## Arabidopsis thaliana CSLD5 – Cellulose synthase-like protein D5

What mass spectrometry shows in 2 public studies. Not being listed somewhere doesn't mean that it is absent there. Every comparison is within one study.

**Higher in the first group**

bpg2-2 mutant vs wild type — 3-day-old Arabidopsis thaliana seedlings — 2.2x (n=3)

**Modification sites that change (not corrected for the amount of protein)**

S38 and/or S48 phosphorylation (Q9SRW9): phosphate vs phosphate-starved — Arabidopsis thaliana suspension cell cultures — 4.4x higher (n=4)
S38 and/or S48 phosphorylation (Q9SRW9): phosphate vs phosphite — Arabidopsis thaliana suspension cell cultures — 3.1x higher (n=3)